## PTPRS (Receptor-type tyrosine-protein phosphatase S), Macaca mulatta [F7HG94]

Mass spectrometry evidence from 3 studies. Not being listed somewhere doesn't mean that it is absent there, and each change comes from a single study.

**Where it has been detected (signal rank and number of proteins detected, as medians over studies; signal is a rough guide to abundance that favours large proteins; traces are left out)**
- cerebrospinal fluid	rank 290 of 750 (1 study)
- seminal plasma	rank 830 of 1600 (1 study)
- supramarginal gyrus	rank 1900 of 6200 (1 study)
- frontal pole	rank 2200 of 6000 (1 study)
- hypothalamus	rank 3700 of 6100 (1 study)
- lung	rank 4000 of 6200 (1 study)
- pituitary gland	rank 4900 of 7200 (1 study)
- thymus	rank 4800 of 6800 (1 study)

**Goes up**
- elderly (23-27 years) vs juvenile (3 years) [aortic arch of female rhesus macaques]: 2.7-fold (n=4)